== Homo sapiens ZNF451 – E3 SUMO-protein ligase ZNF451 [Q9Y4E5] ==

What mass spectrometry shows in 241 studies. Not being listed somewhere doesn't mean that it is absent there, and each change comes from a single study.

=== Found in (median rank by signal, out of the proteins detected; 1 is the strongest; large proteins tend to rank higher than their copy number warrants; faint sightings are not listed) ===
- NCI-H292 cells — rank 1000 of 6000 (1 study)
- LM2 cells — rank 1600 of 7400 (1 study)
- iPSC-derived neuronal cells — rank 1900 of 7600 (1 study)
- HEL92.1.7 cells — rank 1700 of 5800 (1 study)
- D283 Med cells — rank 2100 of 9600 (1 study)
- IMR-32 cells — rank 1200 of 3200 (1 study)
- NALM-6 cells — rank 2200 of 8100 (1 study)
- Merkel cell carcinoma xenograft tumor (Homo sapiens with Mus musculus) — rank 2600 of 11000 (1 study)
- CD4+ CAR-T cells — rank 2000 of 5100 (1 study)
- JeKo-1 cells — rank 2200 of 5500 (1 study)
- K029A cells — rank 2400 of 6600 (1 study)
- fibroblasts (Homo sapiens with Human betaherpesvirus 5) — rank 2500 of 6900 (1 study)
- iPSC-derived neural cells — rank 2800 of 8300 (1 study)
- KBM-7 cells — rank 2700 of 7500 (1 study)
- EOL-1 cells — rank 2500 of 5900 (1 study)
- SET-2 cells — rank 2500 of 5900 (1 study)
- MDA-MB-468 cells — rank 3100 of 8800 (2 studies, 3000 to 3300)
- RC-K8 cells — rank 3000 of 7800 (1 study)
- UT-7 cells — rank 2600 of 5900 (1 study)
- MM.1S cells — rank 2900 of 7100 (2 studies, 2100 to 3600)
- Kasumi-1 cells — rank 2600 of 5900 (1 study)
- MM6 cells — rank 2700 of 5900 (1 study)
- iPSC-derived cardiac cells — rank 2900 of 6800 (1 study)
- A673 cells — rank 2800 of 6300 (1 study)
- SKM-1 cells — rank 2700 of 6000 (1 study)
- NB4 cells — rank 2800 of 6000 (1 study)
- embryoid bodies — rank 3000 of 7200 (1 study)
- MOLM-13 cells — rank 2900 of 5800 (1 study)
- U937 cells — rank 2900 of 5800 (5 studies, 1300 to 3400)
- HaCaT cells — rank 3200 of 7500 (2 studies, 2000 to 4500)
- KG-1 cells — rank 3000 of 6000 (1 study)
- OCI-AML3 cells — rank 3000 of 6000 (1 study)
- embryonic stem cells — rank 3500 of 8100 (4 studies, 2500 to 4400)
- fibroblasts — rank 3200 of 6800 (1 study)
- OCI-AML2 cells — rank 3100 of 6100 (1 study)
- renal proximal tubular epithelial cells (Homo sapiens with BK polyomavirus) — rank 3400 of 7500 (1 study)
- U1 cells (Homo sapiens with Human immunodeficiency virus 1) — rank 3200 of 6400 (1 study)
- renal proximal tubular epithelial cells — rank 3500 of 7500 (1 study)
- PLB-985 cells — rank 3100 of 5900 (1 study)
- KG-1a cells — rank 3100 of 6000 (1 study)
- Mono-Mac-6 cells — rank 3100 of 6000 (1 study)
- cervical squamous cell carcinoma cells — rank 3200 of 6300 (1 study)
- KCNR cells — rank 3800 of 8700 (1 study)
- urothelial cells — rank 3500 of 7500 (1 study)
- MV4-11 cells — rank 3100 of 6000 (1 study)
- HL-60 cells — rank 3100 of 5800 (2 studies, 2900 to 3300)
- K562 cells — rank 3500 of 7200 (14 studies, middle half 3100 to 4200)
- MEL202 R625G-DEG cells — rank 3700 of 7900 (1 study)
- SH-SY5Y cells — rank 4000 of 9400 (5 studies, 3200 to 6400)
- ML-2 cells — rank 3200 of 5800 (1 study)
- NCI-H929 cells — rank 3800 of 8500 (1 study)
- Huh7 cells (Homo sapiens with MERS coronavirus) — rank 3500 of 6900 (1 study)
- 1321N1 cells — rank 4400 of 11000 (1 study)
- HCT116 cells — rank 3600 of 7300 (8 studies, middle half 2900 to 4400)
- HaCaT cells (Homo sapiens with Human alphaherpesvirus 1) — rank 3400 of 6600 (1 study)
- ME-1 cells — rank 3200 of 5800 (1 study)
- urothelial cells (Homo sapiens with BK polyomavirus) — rank 3700 of 7500 (1 study)
- SNU-C5 cells — rank 3800 of 8000 (1 study)
- LS1034 cells — rank 3800 of 7900 (1 study)
- T-ALL cells — rank 3700 of 7500 (1 study)
- SIG-M5 cells — rank 3300 of 5800 (1 study)
- AsPC-1 cells — rank 3500 of 6700 (1 study)
- SNU-C5 cells (Homo sapiens with Escherichia coli) — rank 4100 of 9100 (1 study)
- Ramos cells — rank 3500 of 6700 (2 studies, 3200 to 3900)
- telencephalic organoids — rank 3400 of 5900 (1 study)
- vertebra bone marrow — rank 3200 of 5400 (1 study)
- WaGa cells (Homo sapiens with Merkel cell polyomavirus) — rank 2800 of 4200 (1 study)
- HAP1 cells — rank 3700 of 7100 (5 studies, 1900 to 4800)
- neural progenitor cells — rank 3300 of 5700 (1 study)
- SaOS-2 cells — rank 3200 of 5400 (2 studies, 2200 to 4300)
- OCI-AML5 cells — rank 3400 of 5900 (1 study)
- RKO cells — rank 3700 of 7000 (5 studies, 1300 to 4000)
- peripheral blood leukocytes — rank 2800 of 4100 (1 study)
- 1BR3-hTERT cells — rank 3800 of 7400 (1 study)
- SW620 cells — rank 4000 of 7900 (1 study)
- SK-N-BE(2) cells — rank 3600 of 6600 (2 studies, 2800 to 4500)
- induced pluripotent stem cells — rank 4000 of 7800 (9 studies, middle half 3400 to 4500)
- double-positive cells — rank 3400 of 5800 (1 study)
- JJN-3 cells — rank 4100 of 8400 (1 study)
- neurons — rank 3400 of 5800 (1 study)
- cancer cell lines — rank 3900 of 7300 (1 study)
- CD34+ hematopoietic stem/progenitor cells — rank 3800 of 7000 (1 study)
- HT-1080 cells — rank 4300 of 8900 (1 study)
- ovarian clear cell carcinoma cells — rank 3600 of 6100 (1 study)
- PL-21 cells — rank 3500 of 5700 (1 study)
- MDA-MB-231 cells — rank 4100 of 7700 (7 studies, 3100 to 5000)
- Mast97 cells — rank 4300 of 8700 (1 study)
- Hep3B2.1-7 cells — rank 3800 of 6600 (1 study)
- SK-N-BE(2) cells (Homo sapiens with Human alphaherpesvirus 3) — rank 3500 of 5600 (1 study)
- Ishikawa cells — rank 3900 of 6800 (1 study)
- Panc 10.05 cells — rank 3500 of 5500 (1 study)
- LS180 cells — rank 4900 of 11000 (1 study)
- MAST109 cells — rank 4400 of 8700 (1 study)
- Jurkat cells — rank 4000 of 7200 (6 studies, 2800 to 4800)
- PANC-1 cells — rank 4300 of 8400 (3 studies, 4000 to 5500)
- BT-20 cells — rank 4300 of 8100 (1 study)
- lentoid bodies — rank 4400 of 8700 (1 study)
- ARPE-19 cells — rank 4300 of 8300 (1 study)
- SUM159PT cells — rank 3800 of 6400 (1 study)
- iPSC-derived cardiomyocytes — rank 5000 of 11000 (1 study)
- THP-1 macrophages — rank 4000 of 7100 (1 study)
- THP-1 macrophages (Homo sapiens with Vaccinia virus) — rank 4100 of 7200 (1 study)
- SK-MEL-28 cells — rank 5000 of 11000 (1 study)
- MIA PaCa-2 cells — rank 3800 of 6100 (5 studies, 810 to 4900)
- 22Rv1 cells — rank 4200 of 7300 (1 study)
- DAOY cells — rank 4100 of 7000 (1 study)
- GAMG cells — rank 4100 of 7000 (2 studies, 3600 to 4600)
- HEK293T cells — rank 4200 of 7300 (5 studies, 2300 to 4600)
- OCI-Ly1 cells — rank 4400 of 7900 (1 study)
- THP-1 cells — rank 3900 of 6100 (3 studies, 2400 to 4400)
- induced neurons — rank 4400 of 7600 (3 studies, 4000 to 4700)
- U2OS cells — rank 4300 of 7400 (3 studies, 3500 to 4700)
- 293T cells (Homo sapiens with Severe acute respiratory syndrome coronavirus 2) — rank 4400 of 7600 (1 study)
- trophectoderm-like cells — rank 4700 of 8600 (1 study)
- Huh7 cells — rank 4700 of 8700 (4 studies, 3400 to 6100)
- bone marrow plasma cells — rank 3900 of 5900 (1 study)
- SNU-423 cells — rank 4100 of 6600 (1 study)
- pluripotent stem cells — rank 3800 of 5600 (1 study)
- KM12L4a cells — rank 3800 of 5600 (1 study)
- Huh7 cells (Homo sapiens with SARS coronavirus) — rank 4100 of 6500 (1 study)
- PC-3 cells — rank 4900 of 9000 (1 study)
- AML cells — rank 4000 of 6200 (2 studies, 3500 to 4600)
- NCI-H1568 cells — rank 4400 of 7200 (1 study)
- pelvis bone marrow — rank 3800 of 5500 (1 study)
- Huh7 cells (Homo sapiens with Severe acute respiratory syndrome coronavirus 2) — rank 4500 of 7600 (1 study)
- VCaP cells — rank 4400 of 7100 (1 study)
- HFFF-TERT fibroblasts (Homo sapiens with Human betaherpesvirus 5) — rank 4300 of 7000 (2 studies, 4200 to 4500)
- 293T cells — rank 4500 of 7600 (1 study)
- Calu-3 cells (Homo sapiens with Severe acute respiratory syndrome coronavirus 2) — rank 4500 of 7400 (1 study)
- osteosarcoma cells — rank 4400 of 7100 (1 study)
- MCF7 cells — rank 4800 of 8400 (4 studies, 3900 to 6000)
- A2780 cells — rank 4500 of 7300 (1 study)
- dermal microvascular endothelial cells — rank 4200 of 6500 (1 study)
- Calu-3 cells — rank 4500 of 7400 (1 study)
- glioma stem cells — rank 4800 of 8500 (2 studies, 4200 to 5500)
- Flp-In T-REx 293 cells — rank 4800 of 8300 (1 study)
- OECM-1 cells — rank 4300 of 6700 (1 study)
- Caco-2 cells — rank 4600 of 7400 (1 study)
- HEK293 cells — rank 4600 of 7500 (19 studies, middle half 3200 to 5000)
- HepG2 cells — rank 4700 of 7700 (7 studies, 3500 to 5500)
- H460 cells — rank 4300 of 6500 (1 study)
- HFFF-TERT fibroblasts (Homo sapiens with human cytomegalovirus) — rank 4600 of 7300 (1 study)
- giant cell tumor of bone cells — rank 4500 of 7000 (1 study)
- HMy2.C1R cells — rank 4800 of 7700 (1 study)
- 2-cell embryo — rank 4200 of 6100 (1 study)
- prostate cancer organoids — rank 4600 of 7100 (1 study)
- bone marrow mesenchymal stem cells — rank 4600 of 7100 (1 study)
- Caco-2 cells (Homo sapiens with Severe acute respiratory syndrome coronavirus 2) — rank 4700 of 7400 (1 study)
- HEK293 Flp-In cells — rank 5000 of 8400 (1 study)
- TEX cells — rank 4500 of 6800 (1 study)
- cultured cancer cells — rank 5000 of 8300 (1 study)
- mesangial cells — rank 4600 of 6800 (1 study)
- foreskin fibroblasts — rank 4700 of 7200 (1 study)
- HMC3 cells — rank 5000 of 8100 (2 studies, 4700 to 5200)
- SW1990 cells — rank 4600 of 7000 (1 study)
- HFFF-TERT fibroblasts (Homo sapiens with Vaccinia virus) — rank 4700 of 7200 (1 study)
- N/TERT-1 keratinocytes — rank 4600 of 6900 (1 study)
- LP-1 cells — rank 5000 of 8100 (1 study)
- hTERT RPE-1 cells — rank 4700 of 7100 (1 study)
- A549 cells — rank 5000 of 8100 (6 studies, 3100 to 6300)
- NCI-H660 cells — rank 5400 of 9500 (1 study)
- KM12 cells — rank 4600 of 6700 (1 study)
- DLD-1 cells — rank 5400 of 9300 (2 studies, 4200 to 6600)
- LPS141 cells — rank 4600 of 6600 (1 study)
- A549 cells (Homo sapiens with Influenza A virus) — rank 5300 of 8800 (2 studies, 4500 to 6200)
- liver — rank 4900 of 7500 (2 studies, 4500 to 5300)
- glioblastoma cells — rank 4900 of 7200 (1 study)
- U-87 MG cells — rank 4900 of 7400 (1 study)
- cultured breast cell line — rank 4800 of 6900 (1 study)
- GSC456 glioblastoma stem cells — rank 4800 of 7000 (1 study)
- mesenchymal stem cells — rank 5000 of 7500 (1 study)
- COR-L24 cells — rank 5400 of 8500 (1 study)
- kidney tubular epithelial cells — rank 5700 of 9200 (1 study)
- SW480 cells — rank 5500 of 8500 (3 studies, 4000 to 5800)
- TT cells — rank 5400 of 8100 (1 study)
- H441 cells — rank 5300 of 7700 (2 studies, 5100 to 5400)
- gastric cancer cell lines — rank 5200 of 7500 (1 study)
- SW1463 cells — rank 5600 of 8600 (1 study)
- KYSE-270 cells — rank 5500 of 8300 (1 study)
- T-REx-293 cells — rank 5800 of 8900 (1 study)
- A375 cells — rank 5900 of 9000 (1 study)
- LNCaP cells — rank 5900 of 8800 (1 study)
- HT-29 cells — rank 6000 of 9100 (3 studies, 3300 to 6700)
- lymphoma cell lines — rank 6200 of 9100 (1 study)

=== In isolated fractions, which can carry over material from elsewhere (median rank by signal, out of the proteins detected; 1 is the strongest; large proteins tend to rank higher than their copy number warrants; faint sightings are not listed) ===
- Huh7 cells, nucleus — rank 670 of 4200 (1 study)

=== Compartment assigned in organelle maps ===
- nucleus — NCI-H1975 cells, NCI-H2009 cells, Flp-In 293 cells, HEK293 cells

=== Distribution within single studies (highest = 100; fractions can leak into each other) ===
- induced pluripotent stem cells 100, embryoid bodies 97, foreskin fibroblasts 46
- embryonic stem cells 100, embryoid bodies 80, foreskin fibroblasts 54
- HEL92.1.7 cells 100, EOL-1 cells 50, SET-2 cells 49, UT-7 cells 45, down to SD-1 cells 12
- HCT116 cells 100, U2OS cells 78, HEK293T cells 53, RPE1 cells 46
- MIA PaCa-2 cells 100, AsPC-1 cells 58, Panc 10.05 cells 49, PANC-1 cells 34, down to HPAC cells 1

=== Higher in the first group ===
- crude chromatin fraction of human HEK293 cells | heat shock vs control | 5x (n=3)
- crude chromatin fraction of human HEK293 cells | heat shock followed by recovery vs control | 4.7x (n=3)
- human HEK cells with inducible His-tagged SPG7 | doxycycline-induced SPG7 E409Q vs uninduced (DMSO) | 1.6x (n=5)
- human HFFF-TERT fibroblasts | MG132 (from 2 h after infection) vs no MG132, in vaccinia virus infection at 12 h | 1.3x (n=3)
- human induced pluripotent stem cells 201B7 vs human dermal fibroblasts HDF1388 in culture | iPSC 201B7 vs parental dermal fibroblasts | 4.1x (n=3)
- early-stage non-small cell lung cancer tumours | large cell neuroendocrine carcinoma vs adenocarcinoma | 1.5x (n=10)
- human MCF7 breast cancer cells | tamoxifen-resistant (TAMR) vs parental, both serum-starved and unstimulated | 1.7x (n=3)
- chromatin fraction of human U2OS ARH3 knockout cells | olaparib vs DMSO, both ARH3 knockout with 90 min H2O2 | 1.5x (n=4)

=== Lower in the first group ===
- primary B cells isolated from human peripheral blood and cultured | EBV infection (2 days) vs uninfected | 1.6x (n=3)
- primary B cells isolated from human peripheral blood and cultured | EBV infection (4 days) vs uninfected | 1.5x (n=3)
- primary B cells isolated from human peripheral blood and cultured | EBV infection (7 days) vs uninfected | 1.4x (n=3)
- primary B cells isolated from human peripheral blood and cultured | EBV infection (14 days) vs uninfected | 1.4x (n=3)
- primary B cells isolated from human peripheral blood and cultured | EBV infection (28 days) vs uninfected | 1.4x (n=3)
- 10-week cortical organoids differentiated from human induced pluripotent stem cells vs human induced pluripotent stem cells (UCLiOO017-A-1 line) | cortical organoids (IDMA medium) vs undifferentiated iPSCs | 2.4x (n=3)
- human HCT-116 colon cancer cells | CB039 (24 h) vs DMSO | 1.6x (n=4)
- human HEK293T cells | chronic heat stress 39 °C for 1 day vs 37 °C, wild type | 2x (n=3)
- human Huh7 cells | 10 µM DUBTAC A1 (48 h) vs DMSO | 1.5x (n=3)
- H9 human embryonic stem cells differentiating into induced neurons by NGN2 induction | day 1 vs day 0 of neuronal differentiation | 1.4x (n=2)
- H9 human embryonic stem cells differentiating into induced neurons by NGN2 induction | day 6 vs day 0 of neuronal differentiation | 1.6x (n=2)
- H9 human embryonic stem cells differentiating into induced neurons by NGN2 induction | day 8 vs day 0 of neuronal differentiation | 1.9x (n=2)
- H9 human embryonic stem cells differentiating into induced neurons by NGN2 induction | day 10 vs day 0 of neuronal differentiation | 2.3x (n=2)
- H9 human embryonic stem cells differentiating into induced neurons by NGN2 induction | day 12 vs day 0 of neuronal differentiation | 2.3x (n=2)
- human KOLF2.1J iPSCs differentiated into neurons in culture | day 28 of neuronal differentiation vs undifferentiated iPSCs | 2.5x (n=5)
- human Ff-I01 iPSCs differentiated into hepatocyte-like cells in 2D culture | day 4 of differentiation vs day 0 iPSCs | 1.7x (n=2)
- human Ff-I01 iPSCs differentiated into hepatocyte-like cells in 2D culture | day 7 of differentiation vs day 0 iPSCs | 1.5x (n=3)
- human Ff-I01 iPSCs differentiated into hepatocyte-like cells in 2D culture | day 9 of differentiation vs day 0 iPSCs | 1.7x (n=3)
- human Ff-I01 iPSCs differentiated into hepatocyte-like cells in 2D culture | day 11 of differentiation vs day 0 iPSCs | 1.8x (n=3); this study has 3 more such comparisons
- human K029A melanoma cells | chronic BRAF-inhibitor resistant vs parental, both DMSO-treated | 1.8x (n=3)
- NP-40-soluble proteins of human K562 cells | heat shock (1 h recovery) vs mock shock | 1.6x (n=3)
- NP-40-soluble proteins of human K562 cells | heat shock (2 h recovery) vs mock shock | 1.8x (n=3)
- human MDA-MB-231 breast cancer cells | palbociclib (7 days) vs DMSO, in serum-containing medium | 1.5x (n=2)
- pancreatic cells differentiated in vitro from human embryonic stem cell line HUES8 | day 59 duct-like organoids vs day 13 pancreatic progenitors | 1.4x (n=3)
- human PaTu-8902 pancreatic cancer cells | 5 uM brequinar (7 days) vs DMSO | 2.1x (n=3)
- human ReNcell neural stem cells differentiated into neurons | day 18 vs day 0 of neuronal induction, 2D culture | 1.4x (n=2)
- human RPE1 cells arrested in G1 with palbociclib | palbociclib alone (enlarged) vs palbociclib plus Torin1 for 6 days | 1.5x (n=3)
- human SH-SY5Y neuroblastoma cells | differentiation for 10 days vs undifferentiated, wild type | 1.5x (n=3)
- human SK-N-BE2 neuroblastoma cells | VZV infection (48 h) vs uninfected | 1.6x (n=12)
- human U1 promonocytic cells latently infected with HIV-1 | prostratin vs untreated | 1.3x (n=3)
- human U1 promonocytic cells latently infected with HIV-1 | DON vs untreated | 1.7x (n=3)
- human U1 promonocytic cells latently infected with HIV-1 | DON plus prostratin vs untreated | 1.7x (n=3)
- human U937 promonocytic cells | DON vs untreated | 1.4x (n=3)
- human U937 promonocytic cells | DON plus prostratin vs untreated | 1.4x (n=3)

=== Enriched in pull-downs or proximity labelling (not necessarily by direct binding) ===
- streptavidin pull-downs of BioID-labelled proteins from human Flp-In T-REx 293 cells | PIH1D1 BioID vs EGFP BioID, starvation | 2x (n=3)
- streptavidin BioID pull-downs from human HEK293 T-REx Flp-In cells | BirA*-FTO pull-down vs NLS-BirA* | 2.2x (n=4)
- streptavidin BioID pull-downs from human HEK293 T-REx Flp-In cells | METTL3-BirA* (C-terminal) pull-down vs BirA* alone | 2.8x (n=4)
- streptavidin BioID pull-downs from human HEK293 T-REx Flp-In cells | METTL3-BirA* (C-terminal) pull-down vs NLS-BirA* | 2.2x (n=4)
- BioID proximity-labeling pull-downs from human Flp-In T-REx 293 cells | BirA-ADAR1 p110 EAA mutant vs BirA-GFP, untreated | quantified only in p110 EAA untreated (n=3)
- BioID proximity-labeling pull-downs from human Flp-In T-REx 293 cells | BirA-ADAR1 p110 EAA mutant vs BirA-GFP, both interferon alpha 2a treated | quantified only in p110 EAA IFN (n=3)
- neutravidin pull-downs of biotinylated proteins from human NB4 cells expressing BirA ligase | C/EBPα p42-BirA vs BirA alone | 4.2x (n=8)
- streptavidin pull-downs of biotinylated proteins from human RKO cells expressing TurboID-TRIM52 vs streptavidin pull-downs of biotinylated proteins from human RKO cells expressing TurboID-EGFP | TurboID-TRIM52 pull-down vs TurboID-EGFP pull-down, both untreated | 3.8x (n=3)
- streptavidin pull-downs of biotinylated proteins from human RKO cells expressing TurboID-TRIM52 vs streptavidin pull-downs of biotinylated proteins from human RKO cells expressing TurboID-EGFP | TurboID-TRIM52 pull-down vs TurboID-EGFP pull-down, both with epoxomicin | 11x (n=3)
- BioID proximity-labelled proteins from human T-REx HEK293 cells | NS5 BioID vs negative control | 6x (n=4)
- Ni-NTA pull-downs of RNF4-TULIP2 constructs from human U2OS cells | RNF4-TULIP2 pull-down vs RNF4-TULIP2-ΔGG pull-down | 16x (n=2)
- anti-GFP nanobody pull-downs from nuclear extracts of human U2OS cells | YFP-PML pull-down vs wild-type control pull-down, both treated with 1 uM arsenic for 2 h | 10x (n=4)
- immunoprecipitates from human U2OS cells | anti-SUMO2/3 IP vs control IgG IP, in wild-type cells | quantified only in WT SUMO2/3 IP (n=3)
- immunoprecipitates from human U2OS cells | anti-SUMO2/3 IP vs control IgG IP, in SENP3 knockout cells | quantified only in KO SUMO2/3 IP (n=3)
- streptavidin pull-downs from human U2OS Flp-In T-REx cells expressing TurboID fusions, induced with tetracycline for 24 h | TurboID-Δ133p53α pull-down vs TurboID alone | 2.5x (n=3)
- streptavidin pull-downs from human U2OS Flp-In T-REx cells expressing TurboID fusions, induced with tetracycline for 24 h | TurboID-Δ133p53β pull-down vs TurboID alone | 2.6x (n=3)
- streptavidin pull-downs from human U2OS Flp-In T-REx cells expressing TurboID fusions, induced with tetracycline for 24 h | TurboID-Δ40p53α pull-down vs TurboID alone | 3.6x (n=3)
- RIME chromatin pull-downs from human VCaP cells | SUMO2/3 pull-down vs IgG control pull-down, vehicle-treated | quantified only in SUMO DMSO vehicle (n=3)

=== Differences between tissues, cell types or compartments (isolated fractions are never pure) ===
- Homo sapiens CD4+ T cells | nucleus vs cytosol, resting cells | 2.2x higher (n=3)
- Homo sapiens | fibroblasts vs iPSCs | 2.2x lower (n=3)
- Homo sapiens | foreskin fibroblasts vs H9 embryonic stem cells | 1.4x lower (n=3)
- Homo sapiens | foreskin fibroblasts vs HS980 embryonic stem cells | 1.8x lower (n=3)
- Homo sapiens | RKO cells vs iPSCs | 1.5x lower (n=3)

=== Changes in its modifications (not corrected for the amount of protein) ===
- K106 ubiquitination (GlyGly on lysine) (Q9Y4E5): human HepG2 cells stably transduced with lentivirus | serpinc1 overexpression vs control lentivirus | 2.8x lower (n=3)
- K731 ubiquitylation (GlyGly on lysine) (Q9Y4E5): left atrial appendage tissue of patients undergoing cardiac valve surgery | atrial fibrillation vs sinus rhythm | 2.5x higher (n=3)
- K77 acetylation (Q9Y4E5): human HAP1 cells | MS-275 (3 µM, 6 h) vs untreated | 1.4x lower (n=3)
- K77 acetylation (Q9Y4E5): human HAP1 cells | MS-275 (3 µM, 24 h) vs untreated | 1.9x lower (n=3)
- S1027 phosphorylation (Q9Y4E5): human PANC-1 pancreatic carcinoma cells | vvDD-IL2 vaccinia virus infection vs mock | 1.6x lower (n=4)
- S1027 phosphorylation (Q9Y4E5): human pancreatic ductal adenocarcinoma cells | copanlisib plus subasumstat (24 h) vs vehicle control (24 h) | 1.5x lower (n=3)
- S281 phosphorylation (Q9Y4E5): human SU-DHL-4 cells | additional 10% serum (10 min) vs untreated | 22x lower (n=4)
- S596 phosphorylation (Q9Y4E5): human 59M ovarian cancer cells | CT45 siRNA vs control siRNA, untreated | 2.1x higher (n=4)
- S600 phosphorylation (Q9Y4E5): human OVCAR5 ovarian cancer cells | cisplatin for 24 h vs untreated, V5 control cells | quantified only in V5 untreated (n=4)
- S838 phosphorylation (Q9Y4E5): human OVCAR5 ovarian cancer cells | cisplatin for 24 h vs untreated, V5 control cells | quantified only in V5 untreated (n=4)
- S838 phosphorylation (Q9Y4E5): human OVCAR5 ovarian cancer cells | cisplatin for 24 h vs untreated, V5-CT45 cells | quantified only in CT45 untreated (n=4)
- S838 phosphorylation (Q9Y4E5): human RPE-1 retinal pigment epithelial cells | DYRK1A(WT)-SFB overexpression vs parental | 1.6x lower (n=4)
- S838 phosphorylation (Q9Y4E5): human RPE-1 retinal pigment epithelial cells | kinase-dead DYRK1A(K188R)-SFB vs wild-type DYRK1A-SFB overexpression | 1.5x higher (n=4)